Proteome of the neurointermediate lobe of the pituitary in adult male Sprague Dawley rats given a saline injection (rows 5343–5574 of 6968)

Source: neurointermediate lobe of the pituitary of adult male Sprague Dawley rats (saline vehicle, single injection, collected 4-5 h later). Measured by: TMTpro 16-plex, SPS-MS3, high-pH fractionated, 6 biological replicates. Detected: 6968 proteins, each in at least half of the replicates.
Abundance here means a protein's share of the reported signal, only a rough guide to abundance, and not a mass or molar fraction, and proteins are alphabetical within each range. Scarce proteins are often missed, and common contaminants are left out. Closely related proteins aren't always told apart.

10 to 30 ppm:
• A0A8I5ZN48 – Uncharacterized protein
• A0A8I5ZWK4 – Uncharacterized protein
• A0A8I6AQ74 – Uncharacterized protein
• AABR07034729.1 – Ig-like domain-containing protein [A0A0G2K332]
• Accs – 1-aminocyclopropane-1-carboxylate synthase [A0A8J8YIP6]
• Ache – Carboxylic ester hydrolase [Q505J2]
• Adam17 – Disintegrin and metalloproteinase domain-containing protein 17 [Q9Z1K9]
• Ahsa2 – Activator of HSP90 ATPase homolog 2 [A0A8I6ACS3]
• Aldh16a1 – Aldehyde dehydrogenase family 16 member A1 [Q3T1L0]
• Alg9 – Mannosyltransferase [D3ZCW5]
• Ankrd50 – Ankyrin repeat domain-containing 50 [F1LWB9]
• Ap1ar – Adaptor-related protein complex 1-associated regulatory protein [A0A8I6A5I3]
• Arg2 – Arginase-2, mitochondrial [O08701]
• Arhgef10 – Rho guanine nucleotide exchange factor 10 [M0R3X3]
• Arhgef9 – Cdc42 guanine nucleotide exchange factor (GEF) 9, isoform CRA_c [A0A8I5ZLM2]
• Atp5mf – ATP synthase F(0) complex subunit f, mitochondrial [D3ZAF6]
• Atpaf2 – ATP synthase mitochondrial F1 complex assembly factor 2 [D3ZTW7]
• Atrn – Attractin [A0A8I6AUX0]
• Babam1 – BRISC and BRCA1-A complex member 1 [Q5XIJ6]
• Bckdk – Branched-chain alpha-ketoacid dehydrogenase kinase [Q00972]
• Bicd1 – BICD cargo adaptor 1 [D4ADZ2]
• Bnip1 – Vesicle transport protein SEC20 [Q8VHI8]
• Brap – BRCA1-associated protein [A0A8I5ZU33]
• Brix1 – Brix domain containing 2, isoform CRA_a [A0A8I6G7Z4]
• Ccdc115 – Coiled-coil domain-containing 115 [B2GV96]
• Ccnd3 – Ccnd3 protein [Q5U321]
• Cd40 – CD40 molecule [F6SVZ3]
• Cdk18 – Cyclin-dependent kinase 18 [O35832]
• Cdkn2c – Cyclin-dependent kinase inhibitor 2C [Q8R5G4]
• Chd8 – Chromodomain-helicase-DNA-binding protein 8 [Q9JIX5]
• Chic1 – Uncharacterized protein [A0A096MJJ5]
• Ckmt2 – Creatine kinase [B0BNC0]
• Commd10 – COMM domain-containing 10 [A0A8I6GDB4]
• Coq3 – Ubiquinone biosynthesis O-methyltransferase, mitochondrial [Q63159]
• Cpne8 – Copine 8 [B5DEX3]
• Crocc – Ciliary rootlet coiled-coil, rootletin [F1M6Q2]
• Ctc1 – CST complex subunit CTC1 [D4A261]
• Cuedc1 – CUE domain-containing 1 [Q5PQP8]
• Cyb5b – Cytochrome b5 type B [P04166]
• Cys1 – Cystin 1 [D3ZCZ3]
• D3ZPL2 – Ig-like domain-containing protein
• Dcaf5 – DDB1 and CUL4-associated factor 5 [G3V6K4]
• Ddx39a – ATP-dependent RNA helicase DDX39A [A0A8I6A2E4]
• Ddx41 – DEAD-box helicase 41 [A0A8I6AB28]
• Ddx47 – DEAD-box helicase 47 [A0A8I6A8V5]
• Dhrsx – Dehydrogenase/reductase X-linked [A0A8I6G9F4]
• Dhx37 – DEAH-box helicase 37 [D4A1R0]
• Dnajc15 – DnaJ heat shock protein family (Hsp40) member C15 [A0A0G2JVE2]
• Dnajc25 – DnaJ homolog subfamily C member 25 [F1LQT0]
• Dnase2 – Deoxyribonuclease-2-alpha [Q9QZK8]
• Dpy19l1 – Protein C-mannosyl-transferase DPY19L1 [D4AD75]
• Dtnb – Dystrobrevin [A0A0G2JVM6]
• Dvl2 – Dishevelled segment polarity protein 2 [D3ZB71]
• Edil3 – EGF-like repeats and discoidin domains 3 [A0A8I6GKH0]
• Eef2k – Eukaryotic elongation factor 2 kinase [P70531]
• Eif1b – Eukaryotic translation initiation factor 1B [A0A8I5ZL75]
• Eno1-ps20 – phosphopyruvate hydratase [A0A8I5YC61]
• ENSRNOG00000068816 – Large ribosomal subunit protein mL50 [A0A8I6AF38]
• Espn – Espin [F1LQ34]
• F11r – Junctional adhesion molecule A [Q9JHY1]
• F8a1 – 40-kDa huntingtin-associated protein [M0RDU0]
• Fam171b – Family with sequence similarity 171, member B [D3ZTG3]
• Fam192a – Proteasome activator subunit 3-interacting protein 1 [F7EUG6]
• Fbxl16 – F-box/LRR-repeat protein 16 [Q5MJ12]
• Fbxl20 – F-box/LRR-repeat protein 20 [A0A8I6AIN4]
• Fbxl4 – F-box and leucine-rich repeat protein 4 [A0A8I5Y8W0]
• Fbxo22 – F-box protein 22 [F7EM85]
• Fsip2 – Fibrous sheath-interacting protein 2 [A0A0G2K296]
• Fut8 – Alpha-(1,6)-fucosyltransferase [Q6EV76]
• Galnt13 – Polypeptide N-acetylgalactosaminyltransferase 13 [Q6UE39]
• Gas7 – Growth arrest-specific protein 7 [A0A8I6AJ10]
• Gnmt – Glycine N-methyltransferase [P13255]
• Gpat4 – Glycerol-3-phosphate acyltransferase 4 [A0A8I5ZT34]
• Gprc5b – G protein-coupled receptor, class C, group 5, member B [A0A0G2K4B0]
• Gucy1a2 – Guanylate cyclase soluble subunit alpha-2 [Q9WVI4]
• Hdac3 – Histone deacetylase 3 [A0A0G2K814]
• Higd2al1 – HIG1 hypoxia-inducible domain family, member 2A-like 1 [D3ZU87]
• Hist1h2bo – Histone H2B [D3ZNH4]
• Hmgcs1 – Hydroxymethylglutaryl-CoA synthase, cytoplasmic [P17425]
• Ids – Iduronate 2-sulfatase [F1LLW8]
• ifitm3 – Interferon-induced transmembrane protein 3 [P26376]
• Ipo13 – Importin-13 [Q496Z3]
• Iqcb1 – IQ motif-containing B1 [A0A8I5ZLP5]
• Iqce – IQ motif-containing E [A0A8I6B1N9]
• Islr – Immunoglobulin superfamily-containing leucine-rich repeat [B1H232]
• Itga7 – Integrin alpha-7 [Q63258]
• Jam3 – Junctional adhesion molecule C [Q68FQ2]
• Kazn – Kazrin [Q5FWS6]
• Kdm3b – Lysine demethylase 3B [A0A8I5ZXX2]
• Klhdc7a – Kelch domain-containing 7A [M0R439]
• Lamp2 – Lysosome-associated membrane glycoprotein 2 [A0A8I6AMZ0]
• Limd1 – LIM domain-containing protein 1 [A0A8I6A6E6]
• Lingo1 – Leucine rich repeat neuronal 6A, isoform CRA_b [A0A8I5ZPI2]
• LOC100174910 – Glutaredoxin-like protein [G3V7R5]
• LOC100361008 – Cytochrome c oxidase subunit 5A, mitochondrial-like [A0A8I6A0L0]
• LOC100361087 – Carboxyl-terminal PDZ ligand of neuronal nitric oxide synthase protein [F1M9N8]
• LOC100361913 – RCG54286, isoform CRA_a [D3ZE02]
• LOC103690020 – Platelet glycoprotein 4 [F7F5B5]
• LOC108348051 – Cysteine and histidine-rich protein 1-like [A0A8I6A128]
• LOC683674 – Similar to Protein C7orf26 homolog [F1M0G5]
• Loxl1 – Lysyl oxidase homolog [Q5FWS5]
• Lrch4 – Leucine-rich repeats and calponin homology domain-containing 4 [A0A8I6GJI5]
• Lyrm1 – LYR motif-containing protein 1 [G3V950]
• Map3k20 – Mitogen-activated protein kinase kinase kinase 20 [A0A8I5Y262]
• Map4k5 – Mitogen-activated protein kinase kinase kinase kinase 5 [A0A8I6GJD3]
• Mcm4 – DNA replication licensing factor MCM4 [G3V681]
• Mcrip1 – Mapk-regulated corepressor-interacting protein 1 [B0BN72]
• Meaf6 – MYST/Esa1-associated factor 6 [A0A8I5Y6F0]
• Med25 – Mediator complex subunit 25 [A0A8I6B1T5]
• Med6 – Mediator of RNA polymerase II transcription subunit 6 [B0BNE1]
• Micos13 – Mitochondrial contact site and cristae organizing system subunit 13 [M0R719]
• Mios – Meiosis regulator for oocyte development [D3Z9C0]
• Mon1a – Vacuolar fusion protein MON1 homolog [B1WC06]
• Mrpl32 – Mitochondrial ribosomal protein L32 [D4AEG6]
• Mrps2 – Mitochondrial ribosomal protein S2 [D3ZY44]
• Mrps23 – Mitochondrial ribosomal protein S23 [D3ZIN7]
• Mt-atp8 – ATP synthase F(0) complex subunit 8 [P11608]
• Mtss1 – MTSS I-BAR domain-containing 1 [D3ZYM5]
• Mug2 – Murinoglobulin-2 [G3V9J1]
• Mx1 – Interferon-induced GTP-binding protein Mx1 [Q499S4]
• Myl12b – Myosin regulatory light chain 12B [P18666]
• Myl2 – Myosin regulatory light chain 2, ventricular/cardiac muscle isoform [A0A8I5Y6I0]
• Myo9b – Unconventional myosin-IXb [A0A0G2JZQ4]
• Naglu – N-acetyl-alpha-glucosaminidase [D3ZZL3]
• Nckap1l – NCK-associated protein 1-like [A0A0G2JUF9]
• Ndufa13-ps1 – NADH dehydrogenase [ubiquinone] 1 alpha subcomplex subunit 13 [F1LZC5]
• Ndufaf4 – NADH dehydrogenase [ubiquinone] 1 alpha subcomplex assembly factor 4 [Q9NQR8]
• Nhp2 – Ribonucloprotein [B1WC56]
• Nol3 – Nucleolar protein 3 [Q62881]
• Nom1 – Nucleolar protein with MIF4G domain 1 [A0A8I6AUC8]
• Nova1 – Neuro-oncological ventral antigen 1, isoform CRA_b [A0A8I6G9C1]
• Omg – Oligodendrocyte-myelin glycoprotein [F7EYB9]
• P2rx7 – P2X purinoceptor 7 [Q64663]
• Patj – InaD-like protein [A0A8I5ZJD2]
• Pdcl3 – Phosducin-like protein 3 [Q4KLJ8]
• Pde1a – Phosphodiesterase 1A [A0A8I6A416]
• Pdrg1 – p53 and DNA damage-regulated protein 1 [Q642A0]
• Pex11b – Peroxisomal biogenesis factor 11 beta [F7FA09]
• Pgm5 – Phosphoglucomutase 5 [A0A8I6AHF8]
• Pitx2 – Paired-like homeodomain transcription factor 2, isoform CRA_a [A0A8I5ZYF1]
• Pkia – cAMP-dependent protein kinase inhibitor alpha [A0A8I5Y0V3]
• Pkp3 – Plakophilin 3 [A0A8I5YBE4]
• Pld4 – Phospholipase D family, member 4 [G3V904]
• Pld5 – Phospholipase D family, member 5 [A0A0G2JW24]
• Plxdc2 – Plexin domain-containing 2 [F7EUH5]
• Ppil2 – Peptidylprolyl isomerase-like 2 [F7FHL6]
• Ppm1k – Protein phosphatase Mn(2+)-dependent 1K [A6K136]
• Pros1 – Vitamin K-dependent protein S [M0R5R0]
• Ptprr – Receptor-type tyrosine-protein phosphatase R [O08617]
• Pxylp1 – 2-phosphoxylose phosphatase 1 [A0A8I6AKD7]
• Pycr1 – Pyrroline-5-carboxylate reductase 1 [A0A8I6GJW9]
• Pyurf – Protein preY, mitochondrial [Q5U1Z8]
• R3hdm1 – R3H domain-containing 1 [F1LNT3]
• Rab36 – RAB36, member RAS oncogene family [F7F2S0]
• Rap2a – Ras-related protein Rap-2 [A0A0G2JTW1]
• Rcsd1 – RCSD domain-containing 1 [F1M4V3]
• Reep1 – Receptor accessory protein 1 [A0A8I6AD43]
• Retreg2 – Reticulophagy regulator 2 [A0A0G2K1U5]
• Rfc1 – Replication factor C subunit 1 [D3ZFT1]
• Rfc2 – Replication factor C subunit 2 [Q641W4]
• Rftn2 – Raftlin family member 2 [A0A8I5XV77]
• RGD1308601 – Arkadia (RNF111) N-terminal like PKA signaling regulator 2N [A0A8I6GF24]
• RGD1565989 – Similar to FLJ10378 protein [A0A8I6GKS7]
• Rnaseh2a – Ribonuclease H2 subunit A [Q5U209]
• Rpia – Ribose-5-phosphate isomerase [D4A7L6]
• Rtf1 – Rtf1, Paf1/RNA polymerase II complex component, homolog (S. cerevisiae) [A0A8I6AGX2]
• Rundc3b – RUN domain-containing protein 3B [A0A0G2JVF1]
• Sap30l – SAP30-like [D3ZJK3]
• Scarf2 – Scavenger receptor class F, member 2 [A0A8I6AH58]
• Sdk1 – Sidekick cell adhesion molecule 1 [A0A8I6A427]
• Sec22a – Vesicle-trafficking protein SEC22a [Q642F4]
• Sec61b – Protein transport protein Sec61 subunit beta [B2RZD1]
• Senp7 – Sentrin-specific protease 7 [A0A8I5ZZN8]
• Sez6l2 – RCG40132, isoform CRA_a [D4A6P1]
• Sgce – Epsilon-sarcoglycan [A0A8I6AGU2]
• Sirt3 – Sirtuin 3 [F7EYD5]
• Slain2 – SLAIN motif family, member 2 [A0A8I6AIE0]
• Slc35a3 – UDP-N-acetylglucosamine transporter [Q6AXR5]
• Slc35b1 – Solute carrier family 35 member B1 [A0A0H2UHC9]
• Slc4a5 – Electrogenic sodium bicarbonate cotransporter 4 [A0A8I6A142]
• Smarcb1 – SWI/SNF-related, matrix-associated, actin-dependent regulator of chromatin, subfamily b, member 1 [A0A8I6AVW5]
• Smarcd2 – SWI/SNF-related matrix-associated actin-dependent regulator of chromatin subfamily D member 2 [O54772]
• Smim20 – Small integral membrane protein 20 [C0HLM6]
• Snx29 – Sorting nexin 29 [D3ZMN5]
• Sox2 [D4A543]
• Spa17 – Sperm surface protein Sp17 [Q9Z1K2]
• Spcs3 – Signal peptidase complex subunit 3 [Q568Z4]
• Spint2 – Serine peptidase inhibitor, Kunitz type, 2 [F6QKA3]
• Srfbp1 – Serum response factor-binding protein 1 [A0A8I6B1S0]
• Srr – Serine racemase [Q76EQ0]
• Srsf10 – Serine and arginine-rich-splicing factor 10 [A0A8I6A795]
• Ss18l1 – Calcium-responsive transcription coactivator [Q91XJ0]
• Ssbp3 – Single-stranded DNA-binding protein 3 [Q9R050]
• Strada – STE20-related kinase adapter protein alpha [A0A8I6GKR2]
• Stx2 – Syntaxin-2 [P50279]
• Sypl1 – Synaptophysin-like 1 [A0A0G2KA82]
• Syt3 – Synaptotagmin III, isoform CRA_a [A0A0G2JSR2]
• Tbc1d14 – TBC1 domain family member 14 [A0A0G2K2K3]
• Tbc1d32 – TBC1 domain family, member 32 [D4A050]
• Tbl1xr1 – TBL1X receptor 1 [D3ZNF4]
• Tfe3 – Transcription factor E3 [D3ZAW6]
• Tigar – RCG30218, isoform CRA_a [A0A8I6AIY8]
• Timm17b – Translocase of inner mitochondrial membrane 17b [A0A8J8XD91]
• Tle4 – Transducin-like enhancer protein 4 [A0A8I5ZSW0]
• Tlr3 – Toll-like receptor 3 [F1LN63]
• Tmcc2 – Similar to RIKEN cDNA 1110063G11 (Predicted) [D3ZE26]
• Tmem255a – Transmembrane protein 255A [F1LQE2]
• Tmem87b – Transmembrane protein 87B [D4A7B6]
• Tmod1 – Tropomodulin-1 [Q6IMZ5]
• Tomm5 – Translocase of outer mitochondrial membrane 5 [A0A1B0GWY3]
• Trim36 – RING-type E3 ubiquitin transferase [F1LY63]
• Trmt10c – tRNA methyltransferase 10 homolog C [Q5U2R4]
• Tsen34 – tRNA-splicing endonuclease subunit Sen34 [Q5XIB7]
• Tspan33 – Tetraspanin [D3Z967]
• Tsr1 – TSR1, ribosome maturation factor [D3ZEM8]
• Ttc28 – Tetratricopeptide repeat domain 28 [A0A8I5ZRJ0]
• Ttpal – Alpha tocopherol transfer protein-like [D3ZGM8]
• Tusc2 – Tumor suppressor 2, mitochondrial calcium regulator [D3Z8Q5]
• Uggt2 – UDP-glucose glycoprotein glucosyltransferase 2 [A0A8I6GM60]
• Unc80 – Unc-80 homolog, NALCN channel complex subunit [A0A0G2JU17]
• Uqcr10 – Complex III subunit 9 [B2RYX1]
• Vps37b – VPS37B subunit of ESCRT-I [D3ZU64]
• Vps9d1 – VPS9 domain-containing 1 [A0A8J8XTW6]
• Wbp4 – WW domain-binding protein 4 [Q5HZF2]
• Wdr59 – WD repeat domain 59 [D3ZGZ9]
• Xylb – Xylulose kinase [Q3MIF4]
• Zc3h15 – Zinc finger CCCH domain-containing protein 15 [Q6U6G5]
• Zfand2b – AN1-type zinc finger protein 2B [Q4KLG9]
• Zfand5 – AN1-type zinc finger protein 5 [A0A8I5YBX2]
• Zfyve16 – Zinc finger FYVE-type-containing 16 [D4ADF6]
• Zhx2 – Zinc fingers and homeoboxes protein 2 [Q80VX4]
• Zhx3 – Zinc fingers and homeoboxes protein 3 [Q80Z36]